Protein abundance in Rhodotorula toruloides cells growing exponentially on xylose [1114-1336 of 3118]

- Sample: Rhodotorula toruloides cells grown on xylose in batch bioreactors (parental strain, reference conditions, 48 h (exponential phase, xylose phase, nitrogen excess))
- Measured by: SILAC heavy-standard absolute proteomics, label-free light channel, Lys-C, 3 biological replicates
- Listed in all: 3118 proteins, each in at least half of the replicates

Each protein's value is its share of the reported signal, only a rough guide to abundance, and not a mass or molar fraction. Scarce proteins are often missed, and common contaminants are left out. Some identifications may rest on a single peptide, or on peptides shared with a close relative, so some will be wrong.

RHTO_05150 (Protein of carbonic anhydrase family) [M7XGE2]: 72 ppm; RHTO_06837 (Zinc finger protein) [M7XU80]: 72 ppm; RHTO_08159 (SFRS protein kinase) [M7WXL7]: 72 ppm; RHTO_02221 (Uncharacterized protein) [M7WK93]: 71 ppm; RHTO_08141 (U6 snRNA-associated Sm-like protein LSm2) [M7XRF2]: 71 ppm; RHTO_07177 (Mitochondrial ribosomal protein subunit img2) [M7XT88]: 71 ppm; RHTO_02351 (Mitogen-activated protein kinase kinase) [M7WJV1]: 71 ppm; RHTO_03297 (Alpha/beta hydrolase) [M7XZ28]: 71 ppm; RHTO_04769 (Mitochondrial large subunit ribosomal protein L23) [M7X3A3]: 71 ppm; RHTO_07625 (mRNA stability protein) [M7XSU5]: 71 ppm; RHTO_00629 (Glucose repression regulatory protein TUP1) [M7WWY2]: 71 ppm; RHTO_06473 (Nuclear pore complex protein Nup155) [M7WKJ0]: 71 ppm; RHTO_01267 (Mitochondrial ribosomal protein subunit L51) [M7WND2]: 71 ppm; RHTO_01794 (Uncharacterized protein) [M7XME0]: 70 ppm; RHTO_06504 (Beta-lactamase-like protein) [M7X3R5]: 70 ppm; LSM4 (U6 snRNA-associated Sm-like protein LSm4) [M7WRY6]: 70 ppm; RHTO_02797 (Pre-mRNA-processing factor 8) [M7X4M7]: 70 ppm; RHTO_00713 (26S proteasome non-ATPase regulatory subunit 10) [M7XF22]: 70 ppm; RHTO_06672 (Cullin-associated NEDD8-dissociated protein 1) [M7WCM1]: 70 ppm; RHTO_01530 (AP complex subunit sigma) [M7WUA5]: 70 ppm.
RHTO_08033 (Protein YOP1) [M7WXV1]: 70 ppm; RHTO_04223 (Class E vacuolar protein-sorting machinery protein hse1) [M7XHR6]: 70 ppm; RHTO_00975 (Translation initiation factor 5B) [M7WVW4]: 70 ppm; RHTO_05137 (Mitochondrial small subunit ribosomal protein S5e) [M7WMX0]: 70 ppm; RHTO_05398 (KH domain protein) [M7WLU4]: 69 ppm; RHTO_02003 (Alpha/beta hydrolase) [M7WKX1]: 69 ppm; RHTO_02927 (Splicing factor 3B subunit 3) [M7XMS6]: 69 ppm; RHTO_01105 (Uncharacterized protein) [M7WUY9]: 69 ppm; RHTO_00543 (BolA family protein) [M7X7N8]: 69 ppm; RHTO_07420 (Rho GTPase) [M7XS74]: 69 ppm; RHTO_05345 (ATP-dependent rrna helicase rrp3) [M7XFQ9]: 69 ppm; RHTO_02270 (Protein disulfide-isomerase A6) [M7WSB4]: 68 ppm; RHTO_07640 (Mitochondrial large subunit ribosomal protein L4) [M7XSV6]: 68 ppm; RHTO_05867 (Uncharacterized protein) [M7WKV6]: 68 ppm; RHTO_07106 (Acetyl-CoA hydrolase) [M7WS38]: 68 ppm; RHTO_05759 (Uncharacterized protein) [M7WKU2]: 68 ppm; RHTO_00602 (Aldo-keto reductase) [M7XQJ0]: 68 ppm; RHTO_03595 (DUF1754-domain-containing protein) [M7X9H5]: 68 ppm; RHTO_00453 (Ribosomal biogenesis protein Gar2) [M7X7F7]: 68 ppm; RHTO_03305 (AP complex subunit beta) [M7WQN9]: 68 ppm.
RHTO_07427 (Glycoside hydrolase) [M7WZ12]: 67 ppm; RHTO_05640 (Inositol-1-monophosphatase) [M7WLI2]: 67 ppm; RHTO_05149 (Adenine phosphoribosyltransferase) [M7WFK5]: 67 ppm; RHTO_04419 (Pyrroline-5-carboxylate reductase) [M7XH05]: 67 ppm; RHTO_06227 (Actin-related protein 2/3 complex subunit 4) [M7XVG3]: 67 ppm; RHTO_02524 (Protein of ketopantoate reductase family) [M7WR78]: 67 ppm; RHTO_04465 (Glutamine-tRNA ligase) [M7X709]: 67 ppm; RHTO_05451 (COPII-coated vesicle membrane protein) [M7XFI8]: 66 ppm; RHTO_05870 (26S proteasome regulatory subunit N10) [M7XEB5]: 66 ppm; RHTO_06633 (Ribosomal large subunit assembly and maintenance-related protein) [M7X3A0]: 66 ppm; RHTO_04795 (Protein CWC15) [M7X2R3]: 66 ppm; RHTO_05660 (ATP-dependent (S)-NAD(P)H-hydrate dehydratase) [M7WLL9]: 66 ppm; RHTO_07920 (Regulator of chromosome condensation) [M7XGP9]: 66 ppm; RHTO_06063 (ERO1-like protein beta) [M7XJI9]: 66 ppm; RHTO_06630 (Clathrin-coated vesicle protein) [M7WJE2]: 66 ppm; RHTO_05995 (Ferrochelatase) [M7X476]: 66 ppm; RHTO_05128 (Serine/threonine-protein phosphatase) [M7WMB2]: 66 ppm; RHTO_06917 (Glycosyltransferase family 90 protein) [M7XUE2]: 65 ppm; RHTO_05314 (Serine-arginine protein 55, RNA binding protein) [M7WM81]: 65 ppm; RHTO_05820 (Dihydrodipicolinate synthase) [M7XEK4]: 65 ppm.
RHTO_06550 (BSD domain protein) [M7X3P7]: 65 ppm; RHTO_00199 (Peptide-methionine (S)-S-oxide reductase) [M7X622]: 65 ppm; RHTO_04672 (AMP-dependent synthetase and ligase) [M7XW70]: 65 ppm; RHTO_07516 (FACT complex subunit POB3) [M7XH21]: 65 ppm; RHTO_03435 (Preprotein translocase subunit YidC) [M7WR12]: 65 ppm; RHTO_06683 (Uncharacterized protein) [M7XD67]: 65 ppm; RHTO_06342 (54S ribosomal protein l16) [M7XVS5]: 65 ppm; RHTO_01583 (DnaJ family protein) [M7XMW0]: 65 ppm; RHTO_05350 (F-box domain, cyclin-like domain containing protein) [M7XFR2]: 65 ppm; RHTO_06608 (NADH-ubiquinone oxidoreductase subunit) [M7X3G7]: 65 ppm; RHTO_04247 (Serine/arginine repetitive matrix protein 2) [M7WGY5]: 64 ppm; RHTO_07813 (Saccharopepsin) [M7XRU1]: 64 ppm; RHTO_07244 (Mitochondrial small subunit ribosomal protein S28) [M7X074]: 64 ppm; RHTO_05723 (Translation protein SH3-like domain protein) [M7WL88]: 64 ppm; RHTO_02277 (Protein phosphatase PP2A regulatory subunit B) [M7WS84]: 64 ppm; RHTO_07941 (Transcription factor) [M7XQT8]: 64 ppm; RHTO_00719 (26S proteasome non-atpase regulatory subunit 3) [M7WX55]: 64 ppm; RHTO_07486 (Thioredoxin) [M7XGZ3]: 63 ppm; RHTO_01960 (Phenylalanine ammonia-lyase) [M7WT69]: 63 ppm; RHTO_04181 (Sorting nexin-41) [M7WNM2]: 63 ppm.
RHTO_00671 (Cell division control protein Cdc28) [M7WPC2]: 63 ppm; RHTO_07998 (Cytosine deaminase) [M7WXR0]: 63 ppm; RHTO_00987 (Chromatin remodelling complex ATPase chain ISW1) [M7XPW9]: 63 ppm; RHTO_00535 (Ribosomal protein S35, mitochondrial protein) [M7WZN2]: 63 ppm; RHTO_02406 (CCR4-NOT transcription complex subunit 3) [M7WSE2]: 63 ppm; RHTO_06451 (Proteophosphoglycan ppg4) [M7XDY7]: 63 ppm; RHTO_08051 (GET complex, subunit GET2) [M7XR48]: 63 ppm; RHTO_06728 (60S ribosome subunit biogenesis protein NIP7) [M7XIG2]: 63 ppm; RHTO_06611 (COP9 signalosome complex subunit 2) [M7WK05]: 63 ppm; RHTO_00127 (Cleavage stimulation factor subunit 2) [M7XP69]: 63 ppm; RHTO_01759 (50S ribosomal subunit l30) [M7XMB1]: 62 ppm; RHTO_02468 (Uncharacterized protein) [M7WK35]: 62 ppm; RHTO_06335 (Splicing factor 1 SF1) [M7X201]: 62 ppm; RHTO_01341 (Carnitine O-acetyltransferase) [M7XD32]: 62 ppm; RHTO_03756 (Ubiquitin carboxyl-terminal hydrolase) [M7WIA6]: 62 ppm; RHTO_07686 (Fatty acid oxygenase PpoA) [M7WXM4]: 62 ppm; RHTO_02654 (Putative hydrolases of HD superfamily) [M7WRN5]: 62 ppm; RHTO_06548 (Vesicular-fusion protein Sec18) [M7WD04]: 62 ppm; RHTO_07869 (Protein arginine N-methyltransferase 3) [M7XRZ5]: 62 ppm; RHTO_01605 (Cytochrome c oxidase, subunit VIa) [M7WUI0]: 61 ppm.
RHTO_01423 (Frataxin) [M7WUP7]: 61 ppm; RHTO_01195 (mRNA binding post-transcriptional regulator (Csx1)) [M7WVV2]: 61 ppm; RHTO_04831 (Zinc-binding oxidoreductase ToxD) [M7WVN0]: 61 ppm; RHTO_00883 (Pre-mRNA-splicing factor CWC25) [M7XE83]: 61 ppm; RHTO_04214 (Tryptophan synthase) [M7X7Q0]: 60 ppm; RHTO_00781 (Cytochrome b5) [M7WPM4]: 60 ppm; RHTO_00062 (H/ACA ribonucleoprotein complex subunit) [M7XNZ5]: 60 ppm; RHTO_02600 (Nuclear polyadenylated RNA-binding protein Nab2) [M7WJJ1]: 60 ppm; RHTO_05797 (Acyl-CoA dehydrogenase) [M7WL19]: 60 ppm; RHTO_00376 (Protein of heat shock protein Hsp72 family) [M7Y028]: 60 ppm; RHTO_04425 (Aldehyde dehydrogenase, mitochondrial) [M7X6W7]: 60 ppm; RHTO_06270 (Serine/threonine-protein phosphatase) [M7X1U6]: 59 ppm; RHTO_03384 (Mitochondrial tricarboxylate transporter, citrate transporter) [M7WRF8]: 59 ppm; RHTO_03226 (Methionine aminopeptidase) [M7WXZ0]: 59 ppm; RHTO_03558 (Proteophosphoglycan ppg4) [M7WIH9]: 59 ppm; RHTO_05075 (Protein transport protein SEC31) [M7X458]: 59 ppm; RHTO_07835 (Protein phosphatase 2c) [M7WYN4]: 59 ppm; RHTO_06370 (Uncharacterized protein) [M7X226]: 59 ppm; RHTO_05385 (Syntaxin 5) [M7XFU2]: 58 ppm; RHTO_04742 (Flavin reductase-like, FMN-binding domain containing protein) [M7XWD5]: 58 ppm.
RHTO_06228 (30S ribosomal protein s9) [M7XK41]: 58 ppm; RHTO_02661 (Gluconokinase) [M7XKN4]: 58 ppm; RHTO_03120 (MRS7 family protein) [M7WXQ2]: 58 ppm; RHTO_07402 (WASH complex, F-actin capping protein, alpha subunit) [M7WYY1]: 58 ppm; RHTO_02297 (Phosphoribosylaminoimidazole carboxylase) [M7XB28]: 58 ppm; RHTO_05514 (Phytanoyl-CoA dioxygenase family protein) [M7WLK7]: 58 ppm; cyn1 (Cyanate hydratase) [M7WNT1]: 57 ppm; RHTO_02689 (37S ribosomal protein mrp17) [M7XXH0]: 57 ppm; RHTO_07364 (Ribosome assembly protein 1) [M7X0J9]: 57 ppm; RHTO_01116 (Acyl-CoA thioesterase 8) [M7WMY6]: 57 ppm; RHTO_01521 (Cystathionine beta-synthase (Beta-thionase)) [M7XDJ0]: 57 ppm; RHTO_00116 (Mitochondrial large subunit ribosomal protein L23) [M7XZD9]: 57 ppm; RHTO_00709 (Uncharacterized protein) [M7WX47]: 57 ppm; RHTO_01103 (Protein of XAP5 family) [M7XDK3]: 57 ppm; RHTO_00790 (rRNA adenine N(6)-methyltransferase) [M7WWM7]: 57 ppm; RHTO_06900 (Metallo-beta-lactamase domain containing protein) [M7X0M2]: 57 ppm; RHTO_00568 (Pre-mRNA-splicing helicase BRR2) [M7X7R8]: 57 ppm; RHTO_06016 (MFS monosaccharide transporter) [M7WTU3]: 56 ppm; RHTO_06183 (Proteophosphoglycan ppg4) [M7XJY8]: 56 ppm; RHTO_00119 (Aldehyde dehydrogenase family 7 member A1) [M7X5T6]: 56 ppm.
RHTO_02781 (Polyadenylate-binding protein 2) [M7XMB6]: 56 ppm; RHTO_04852 (Peptide hydrolase) [M7WVP9]: 56 ppm; RHTO_02152 (Protein transport protein SEC24) [M7WS52]: 55 ppm; RHTO_06027 (DUF1168 domain protein) [M7XUV1]: 55 ppm; RHTO_05230 (Pre-mRNA-splicing factor PRP46) [M7XGP2]: 55 ppm; RHTO_02771 (Protein of GFA family) [M7XMA5]: 55 ppm; RHTO_06252 (Short-chain dehydrogenase/reductase) [M7XVK5]: 55 ppm; RHTO_05579 (D-arabinose 1-dehydrogenase) [M7WEJ4]: 55 ppm; RHTO_05950 (Histone deacetylase 6/10) [M7X431]: 55 ppm; RHTO_06474 (Agmatinase) [M7WJW5]: 55 ppm; RHTO_02969 (Short-chain dehydrogenase/reductase SDR family protein) [M7X4K3]: 55 ppm; RHTO_04473 (Protein transport protein SEC61 subunit alpha) [M7WGB6]: 55 ppm; RHTO_06410 (Inorganic phosphate transporter) [M7WD95]: 55 ppm; RHTO_06333 (CCR4-NOT complex subunit CAF16) [M7XKD7]: 55 ppm; RHTO_01826 (NADPH2:quinone reductase) [M7WU06]: 55 ppm; RHTO_04163 (V-type proton ATPase subunit C) [M7XHJ9]: 54 ppm; RHTO_07967 (Protein of Uncharacterized protein family SERF) [M7XFK1]: 54 ppm; RHTO_02519 (Alcohol dehydrogenase) [M7WR73]: 54 ppm; RHTO_00401 (Glutamine synthetase) [M7Y051]: 54 ppm; RHTO_01502 (NEDD8-activating enzyme E1 regulatory subunit) [M7WVH2]: 54 ppm.
RHTO_03358 (NADH-ubiquinone oxidoreductase B14 subunit) [M7X9N9]: 54 ppm; RHTO_00203 (Allergen) [M7X6U4]: 54 ppm; RHTO_00192 (Carboxypeptidase) [M7XPF5]: 54 ppm; RHTO_07033 (Non-specific serine/threonine protein kinase) [M7XJ93]: 54 ppm; RHTO_05431 (Nitrilase/cyanide hydratase and apolipoprotein N-acyltransferase domain containing protein) [M7X5V6]: 54 ppm; RHTO_01237 (Mitochondrial inner membrane translocase complex, subunit Tim21) [M7WN98]: 53 ppm; RHTO_01735 (Cysteine desulfurase) [M7WTT0]: 53 ppm; RHTO_07075 (NADH-ubiquinone oxidoreductase 64 kDa subunit) [M7WZ39]: 53 ppm; RHTO_07121 (Uncharacterized protein) [M7WS50]: 53 ppm; RHTO_00861 (Nucleoporin Nup44) [M7WNJ0]: 53 ppm; RHTO_00455 (NADH dehydrogenase (Ubiquinone) 1 beta subcomplex 8) [M7WZF0]: 53 ppm; RHTO_07344 (Pre-mRNA-splicing factor ISY1) [M7X0H6]: 53 ppm; RHTO_01230 (Short-chain dehydrogenase/reductase SDR family protein) [M7WVY3]: 53 ppm; RHTO_07046 (Capsular associated protein) [M7WTR8]: 53 ppm; RHTO_06499 (Sorting nexin-3) [M7X3R2]: 53 ppm; RHTO_02776 (Calcium-transporting ATPase) [M7XMB0]: 53 ppm; RHTO_04115 (Transformer-2 protein) [M7XI58]: 53 ppm; RHTO_00574 (Phosphatidylserine synthase) [M7X711]: 53 ppm; RHTO_03490 (Uroporphyrinogen decarboxylase) [M7X998]: 53 ppm; RHTO_08119 (Chromatin structure-remodeling complex subunit RSC8) [M7WXI5]: 53 ppm.
RHTO_04517 (GNAT family acetyltransferase) [M7WNC0]: 53 ppm; RHTO_00389 (Uncharacterized protein) [M7X6H8]: 52 ppm; RHTO_03256 (SRP40 domain containing protein) [M7WY18]: 52 ppm; RHTO_03380 (Uncharacterized protein) [M7WQU7]: 52 ppm; RHTO_02062 (Succinate-semialdehyde dehydrogenase) [M7WSZ7]: 52 ppm; RHTO_04298 (Enoyl-CoA hydratase/isomerase family protein) [M7X774]: 52 ppm; RHTO_06809 (GTP cyclohydrolase I) [M7X101]: 52 ppm; RHTO_05399 (Uncharacterized protein) [M7WF27]: 52 ppm; RHTO_07496 (Splicing factor U2AF 65 kDa subunit) [M7XH02]: 51 ppm; RHTO_02459 (Chitin synthase) [M7XL11]: 51 ppm; RHTO_01300 (Calcium-dependent protein serine/threonine phosphatase) [M7WW54]: 51 ppm; RHTO_00270 (Kinase-related protein) [M7WYZ1]: 51 ppm; RHTO_01030 (U1 snRNP-associated protein Usp102) [M7WW13]: 51 ppm; RHTO_01263 (PRELI/MSF1 domain protein) [M7XPB2]: 50 ppm; RHTO_02977 (Pre-mRNA-splicing factor RBM22/SLT11) [M7XMY5]: 50 ppm; RHTO_03064 (Cell wall biogenesis protein) [M7X4T1]: 50 ppm; RHTO_01162 (Golgi transport protein Sly1) [M7WN19]: 50 ppm; RHTO_02747 (Beta-lactamase) [M7X3V2]: 50 ppm; RHTO_02402 (cAMP-dependent protein kinase regulatory subunit) [M7WRV8]: 50 ppm; RHTO_00820 (26S proteasome regulatory subunit T2) [M7WWQ5]: 50 ppm.
RHTO_07880 (CsbD-like family protein) [M7XGK6]: 49 ppm; RHTO_00582 (Histone chaperone domain CHZ domain protein) [M7XQG8]: 49 ppm; RHTO_05496 (Signal sequence receptor alpha chain) [M7XFM3]: 49 ppm; RHTO_02149 (V-type proton ATPase subunit G) [M7XB81]: 49 ppm; RHTO_07777 (Vacuolar protein-sorting protein BRO1) [M7WQT3]: 49 ppm; RHTO_00531 (Golgi SNAP receptor complex member 1) [M7Y0J9]: 49 ppm; RHTO_00294 (Nonsense-mediated mRNA decay protein (Nmd5)) [M7X6A0]: 49 ppm; RHTO_02730 (Anthranilate synthase component I) [M7XM58]: 49 ppm; RHTO_05547 (DNA-directed RNA polymerases I, II, and III subunit RPABC3) [M7WLU2]: 49 ppm; RHTO_07328 (Adaptin ear-binding coat-associated protein 2) [M7XI76]: 48 ppm; RHTO_03426 (Pantoate-beta-alanine ligase) [M7WJ30]: 48 ppm; RHTO_04360 (Zinc finger, PHD-type protein) [M7WNZ6]: 48 ppm; RHTO_05406 (WW/Rsp5/WWP domain containing protein) [M7X5T2]: 48 ppm; RHTO_07759 (CCR4-NOT transcription complex subunit 2) [M7XGA7]: 48 ppm; RHTO_03901 (Pre-mRNA-processing protein 45) [M7XI87]: 48 ppm; RHTO_00520 (Uncharacterized protein) [M7WZL4]: 48 ppm; RHTO_00284 (Short-chain dehydrogenase/reductase SDR family protein) [M7X692]: 48 ppm; RHTO_01793 (Transcription factor Iws1) [M7WLG0]: 48 ppm; RHTO_01202 (WD repeat protein, Prp8 binding protein) [M7WN60]: 48 ppm; RHTO_06704 (60S ribosomal protein mitochondrial) [M7WJS2]: 48 ppm.
RHTO_00447 (5-3 exoribonuclease 1) [M7XQ16]: 48 ppm; RHTO_07600 (50S ribosomal protein L35) [M7XSS5]: 48 ppm; RHTO_04656 (Serine/threonine protein kinase) [M7WV57]: 48 ppm.